**Os01g0587000 Probable V-type proton ATPase subunit d, Oryza sativa [Q8RU33]**

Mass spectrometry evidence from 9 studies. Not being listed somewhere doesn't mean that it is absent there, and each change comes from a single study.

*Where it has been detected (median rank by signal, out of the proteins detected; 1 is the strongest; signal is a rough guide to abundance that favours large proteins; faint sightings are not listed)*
- shoot: #740 of 4300 (1 study)
- shoot (Oryza sativa with Rhizoctonia solani): #740 of 4300 (1 study)
- leaf: #1100 of 6800 (6 studies, 740 to 2700)
- anther: #740 of 1700 (1 study)
- leaf (Oryza sativa with Magnaporthe oryzae): #980 of 2300 (1 study)
- seed: #1600 of 6000 (1 study)
- seedling: #2900 of 4200 (1 study)

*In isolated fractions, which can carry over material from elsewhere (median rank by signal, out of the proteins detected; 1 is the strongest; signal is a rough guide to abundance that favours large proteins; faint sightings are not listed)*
- shoot, extracellular vesicles: #720 of 3900 (1 study)
- shoot, extracellular vesicles (Oryza sativa with Rhizoctonia solani): #730 of 3300 (1 study)

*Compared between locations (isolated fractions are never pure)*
- Oryza sativa; seed vs leaf: 2.3× lower (n=3)